Title: F7HB63 (SRCR domain-containing protein), Macaca mulatta

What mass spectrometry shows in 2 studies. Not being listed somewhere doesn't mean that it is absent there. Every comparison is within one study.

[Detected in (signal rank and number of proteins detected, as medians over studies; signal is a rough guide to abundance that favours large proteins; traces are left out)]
  stomach  #820 of 6600 (1 study)
  cecum  #1800 of 6500 (1 study)
  ileocecum  #1900 of 5300 (1 study)
  uterus  #3300 of 4800 (1 study)
  fallopian tube  #4400 of 6400 (1 study)

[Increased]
  gestation day 135 vs day 85, in albumin-depleted amniotic fluid from pregnant rhesus macaques: 1.7-fold (n=7)